# ELO1 Fatty acid elongase 1 in Trypanosoma cruzi

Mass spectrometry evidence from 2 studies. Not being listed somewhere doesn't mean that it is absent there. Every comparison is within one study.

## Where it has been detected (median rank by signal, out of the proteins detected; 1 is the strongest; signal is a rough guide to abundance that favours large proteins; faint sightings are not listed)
  epimastigotes | #630 of 7500 (1 study)
  amastigotes | #540 of 4700 (1 study)
  cultured cells | #570 of 1900 (1 study)
  trypomastigotes | #880 of 3400 (1 study)
  cultured cells | #750 of 1900 (1 study)